# Glutathione (entries 1 to 239 of 479)

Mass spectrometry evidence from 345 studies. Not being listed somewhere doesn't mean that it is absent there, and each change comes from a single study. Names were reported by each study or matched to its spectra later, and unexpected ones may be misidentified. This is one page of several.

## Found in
- liver (Mus musculus) | 30 studies
- heart (Mus musculus) | 14 studies
- blood serum (Mus musculus) | 13 studies
- infected red blood cells (Plasmodium falciparum with Homo sapiens) | 12 studies
- blood plasma (Mus musculus) | 9 studies
- kidney (Mus musculus) | 8 studies
- lung (Mus musculus) | 8 studies
- skeletal muscle (Mus musculus) | 7 studies
- brain (Mus musculus) | 7 studies
- liver (Rattus norvegicus) | 7 studies
- cultured cells (Escherichia coli) | 6 studies
- K562 cells (Homo sapiens) | 6 studies
- red blood cells (Homo sapiens) | 6 studies
- blood plasma (Homo sapiens) | 6 studies
- gastrocnemius muscle (Mus musculus) | 6 studies
- blood serum (Homo sapiens) | 5 studies
- bone marrow-derived macrophages (Mus musculus) | 5 studies
- spleen (Mus musculus) | 5 studies
- MCF-7 cells (Homo sapiens) | 4 studies
- cerebrospinal fluid (Mus musculus) | 4 studies
- hippocampus (Mus musculus) | 4 studies
- hippocampus (Rattus norvegicus) | 4 studies
- cultured cells (Saccharomyces cerevisiae) | 4 studies
- liver (Homo sapiens) | 3 studies
- left ventricle (Homo sapiens) | 3 studies
- A549 cells (Homo sapiens) | 3 studies
- MDA-MB-231 cells (Homo sapiens) | 3 studies
- HEK293 cells (Homo sapiens) | 3 studies
- quadriceps muscle (Mus musculus) | 3 studies
- heart (Rattus norvegicus) | 3 studies
- skeletal muscle (Bos taurus) | 2 studies
- larva (Danio rerio) | 2 studies
- liver (Danio rerio) | 2 studies
- prostate cancer cell lines (Homo sapiens) | 2 studies
- stomach cancer cell lines (Homo sapiens) | 2 studies
- thyroid cancer cells (Homo sapiens) | 2 studies
- urinary tract cancer cells (Homo sapiens) | 2 studies
- pancreas (Homo sapiens) | 2 studies
- fibroblasts (Homo sapiens) | 2 studies
- skeletal muscle (Homo sapiens) | 2 studies
- CAR T cells (Homo sapiens) | 2 studies
- HT-1080 cells (Homo sapiens) | 2 studies
- xenograft tumor (Homo sapiens with Mus musculus) | 2 studies
- BT-474 cells (Homo sapiens) | 2 studies
- blood (Homo sapiens) | 2 studies
- A375 cells (Homo sapiens) | 2 studies
- SEM cells (Homo sapiens) | 2 studies
- HEK293T cells (Homo sapiens) | 2 studies
- bone marrow (Mus musculus) | 2 studies
- RAW264.7 cells (Mus musculus) | 2 studies
- brown adipose tissue (Mus musculus) | 2 studies
- CD4+ T cells (Mus musculus) | 2 studies
- peritoneal macrophages (Mus musculus) | 2 studies
- red blood cells (Mus musculus) | 2 studies
- colon (Mus musculus) | 2 studies
- cerebral cortex (Mus musculus) | 2 studies
- CD8+ T cells (Mus musculus) | 2 studies
- urine (Mus musculus) | 2 studies
- retina (Mus musculus) | 2 studies
- small intestine (Mus musculus) | 2 studies
- frontal cortex (Mus musculus) | 2 studies
- cortex (Mus musculus) | 2 studies
- hypothalamus (Rattus norvegicus) | 2 studies
- right ventricle (Rattus norvegicus) | 2 studies
- lung (Rattus norvegicus) | 2 studies
- sea ice (microbial community) | 2 studies
- whole animal (Aphaenogaster picea) | 1 study
- whole body (Apis mellifera) | 1 study
- cultured cells (Auxenochlorella protothecoides) | 1 study
- cultured cells (Bacillus subtilis) | 1 study
- whole animal (Caenorhabditis elegans) | 1 study
- L1 larva (Caenorhabditis elegans) | 1 study
- cultured cells (Candida albicans) | 1 study
- edible part (Capsicum annuum) | 1 study
- hemolymph (Cherax tenuimanus) | 1 study
- edible part (Cicer arietinum) | 1 study
- CHO cells (Cricetulus griseus) | 1 study
- embryo (Danio rerio) | 1 study
- brain (Danio rerio) | 1 study
- eye (Danio rerio) | 1 study
- fin (Danio rerio) | 1 study
- heart (Danio rerio) | 1 study
- intestine (Danio rerio) | 1 study
- muscle (Danio rerio) | 1 study
- blood serum (Danio rerio) | 1 study
- edible part (Daucus carota) | 1 study
- whole body (Drosophila melanogaster) | 1 study
- head (Drosophila melanogaster) | 1 study
- whole body (Drosophila pseudoobscura) | 1 study
- whole body (Drosophila sechellia) | 1 study
- whole body (Drosophila simulans) | 1 study
- fruit (Eriobotrya japonica) | 1 study
- edible part (Fragaria x ananassa) | 1 study
- autonomic ganglia cancer cell lines (Homo sapiens) | 1 study
- biliary tract cancer cell lines (Homo sapiens) | 1 study
- bone cancer cell lines (Homo sapiens) | 1 study
- breast cancer cell lines (Homo sapiens) | 1 study
- central nervous system cancer cell lines (Homo sapiens) | 1 study
- endometrium cancer cell lines (Homo sapiens) | 1 study
- haematopoietic and lymphoid cancer cell lines (Homo sapiens) | 1 study
- kidney cancer cell lines (Homo sapiens) | 1 study
- large intestine cancer cell lines (Homo sapiens) | 1 study
- liver cancer cell lines (Homo sapiens) | 1 study
- lung cancer cell lines (Homo sapiens) | 1 study
- esophagus cancer cell lines (Homo sapiens) | 1 study
- ovary cancer cell lines (Homo sapiens) | 1 study
- pancreas cancer cell lines (Homo sapiens) | 1 study
- pleura cancer cell lines (Homo sapiens) | 1 study
- salivary gland cancer cell lines (Homo sapiens) | 1 study
- skin cancer cell lines (Homo sapiens) | 1 study
- soft tissue cancer cell lines (Homo sapiens) | 1 study
- upper aerodigestive tract cancer cell lines (Homo sapiens) | 1 study
- scalp (Homo sapiens) | 1 study
- HL-60 cells (Homo sapiens) | 1 study
- keratinocytes (Homo sapiens) | 1 study
- melanoma cells (Homo sapiens) | 1 study
- prostate (Homo sapiens) | 1 study
- HT-29 cells (Homo sapiens) | 1 study
- breast milk (Homo sapiens) | 1 study
- HepG2 cells (Homo sapiens) | 1 study
- neuroblastoma cell lines (Homo sapiens) | 1 study
- osteosarcoma cell lines (Homo sapiens) | 1 study
- ovarian cancer cell lines (Homo sapiens) | 1 study
- pancreatic cancer cell lines (Homo sapiens) | 1 study
- soft tissue sarcoma cells (Homo sapiens) | 1 study
- upper aerodigestive cancer cells (Homo sapiens) | 1 study
- saliva (Homo sapiens) | 1 study
- HTR-8/SVneo cells (Homo sapiens) | 1 study
- platelets (Homo sapiens) | 1 study
- OVCAR-8 cells (Homo sapiens) | 1 study
- NCI/ADR-RES cells (Homo sapiens) | 1 study
- blood platelets (Homo sapiens) | 1 study
- urine (Homo sapiens) | 1 study
- HaCaT cells (Homo sapiens) | 1 study
- induced neurons (Homo sapiens) | 1 study
- HK-2 cells (Homo sapiens) | 1 study
- 786-O cells (Homo sapiens) | 1 study
- 786-M1A cells (Homo sapiens) | 1 study
- 786-M2A cells (Homo sapiens) | 1 study
- HOG cells (Homo sapiens) | 1 study
- brain organoids (Homo sapiens) | 1 study
- monocyte-derived macrophages (Homo sapiens) | 1 study
- monocyte-derived macrophages (Homo sapiens with Leishmania donovani) | 1 study
- midbrain organoids (Homo sapiens) | 1 study
- neutrophils (Homo sapiens) | 1 study
- thyroid (Homo sapiens) | 1 study
- fallopian tube epithelial cells (Homo sapiens) | 1 study
- ovarian cancer cells (Homo sapiens) | 1 study
- UOK262 cells (Homo sapiens) | 1 study
- right ventricle (Homo sapiens) | 1 study
- A549 cells (Homo sapiens with Rickettsia parkeri) | 1 study
- amniotic fluid (Homo sapiens) | 1 study
- ICC21 cells (Homo sapiens) | 1 study
- prostate tumor xenograft (Homo sapiens with Mus musculus) | 1 study
- cerebrospinal fluid (Homo sapiens) | 1 study
- feces (Homo sapiens) | 1 study
- multiple myeloma cells (Homo sapiens) | 1 study
- peripheral blood mononuclear cells (Homo sapiens) | 1 study
- tumor-associated myeloid cells (Homo sapiens) | 1 study
- esophagus (Homo sapiens) | 1 study
- KURAMOCHI cells (Homo sapiens) | 1 study
- cortical organoids (Homo sapiens) | 1 study
- CD8 CAR-T cells (Homo sapiens) | 1 study
- glioblastoma cells (Homo sapiens) | 1 study
- JHOC-5 cells (Homo sapiens) | 1 study
- skin-derived cells (Homo sapiens) | 1 study
- U2OS cells (Homo sapiens) | 1 study
- CAL-120 cells (Homo sapiens) | 1 study
- HCC1806 cells (Homo sapiens) | 1 study
- Hs 578T cells (Homo sapiens) | 1 study
- MDA-MB-468 cells (Homo sapiens) | 1 study
- SUM159PT cells (Homo sapiens) | 1 study
- pulmonary artery smooth muscle cells (Homo sapiens) | 1 study
- MDA-MB-453 cells (Homo sapiens) | 1 study
- lymphoblastoid cells (Homo sapiens) | 1 study
- iPSC-derived cardiomyocytes (Homo sapiens) | 1 study
- MIA PaCa-2 cells (Homo sapiens) | 1 study
- iPSC-derived microglia (Homo sapiens) | 1 study
- red blood cells (Homo sapiens with Plasmodium falciparum) | 1 study
- A375-VR cells (Homo sapiens) | 1 study
- red blood cells (Homo sapiens with Babesia divergens) | 1 study
- MCF10A cells (Homo sapiens) | 1 study
- natural killer cells (Homo sapiens) | 1 study
- IMR-90 cells (Homo sapiens) | 1 study
- H1299 cells (Homo sapiens) | 1 study
- A-498 cells (Homo sapiens) | 1 study
- UMRC-2 cells (Homo sapiens) | 1 study
- UMRC-6 cells (Homo sapiens) | 1 study
- clear cell renal cell carcinoma (Homo sapiens) | 1 study
- kidney (Homo sapiens) | 1 study
- cerebral cortex (Homo sapiens) | 1 study
- cerebellum (Homo sapiens) | 1 study
- lymphoblastoid cell lines (Homo sapiens) | 1 study
- neural progenitor cells (Homo sapiens) | 1 study
- iPSC-derived neural progenitor cells (Homo sapiens) | 1 study
- iPSC-derived forebrain neurons (Homo sapiens) | 1 study
- iPSC-derived forebrain excitatory neurons (Homo sapiens) | 1 study
- 143B cells (Homo sapiens) | 1 study
- 143B cells (Homo sapiens with Saccharomyces cerevisiae) | 1 study
- NALM-6 cells (Homo sapiens) | 1 study
- REH cells (Homo sapiens) | 1 study
- PC-3 cells (Homo sapiens) | 1 study
- MDS-L cells (Homo sapiens) | 1 study
- glioma stem cells (Homo sapiens) | 1 study
- edible part (Malus domestica) | 1 study
- cultured cells (Mortierella alpina) | 1 study
- epididymal white adipose tissue (Mus musculus) | 1 study
- hindbrain (Mus musculus) | 1 study
- induced pluripotent stem cells (Mus musculus) | 1 study
- embryonic stem cells (Mus musculus) | 1 study
- RAW264.7 cells (Mus musculus with murine norovirus 1) | 1 study
- tumor interstitial fluid (Mus musculus) | 1 study
- blood (Mus musculus) | 1 study
- C2C12 myoblasts (Mus musculus) | 1 study
- kidney cortex (Mus musculus) | 1 study
- cecal contents (Mus musculus) | 1 study
- small intestine contents (Mus musculus) | 1 study
- soft tissue sarcoma (Mus musculus) | 1 study
- intestinal organoids (Mus musculus) | 1 study
- podocytes (Mus musculus) | 1 study
- macrophages (Mus musculus) | 1 study
- macrophages (Mus musculus with Homo sapiens) | 1 study
- peritoneal macrophages (Mus musculus with Homo sapiens) | 1 study
- stress erythroid progenitors (Mus musculus) | 1 study
- duodenum (Mus musculus) | 1 study
- skeletal muscle (tibialis anterior) (Mus musculus) | 1 study
- skeletal muscle (upper arm) (Mus musculus) | 1 study
- 4T1 cells (Mus musculus) | 1 study
- hematopoietic stem and progenitor cells (Mus musculus) | 1 study
- tumor-infiltrating neutrophils (Mus musculus) | 1 study
- intestinal epithelial cells (Mus musculus) | 1 study
- Fh1fl/fl cells (Mus musculus) | 1 study
- Fh1-/- cells (Mus musculus) | 1 study
- kidney epithelial cells (Mus musculus) | 1 study
- heart ventricle (Mus musculus) | 1 study
- subcutaneous adipose tissue (Mus musculus) | 1 study
- mesenchymal stem cells (Mus musculus) | 1 study
- spleen B cells (Mus musculus) | 1 study
- hypothalamus neurons (Mus musculus) | 1 study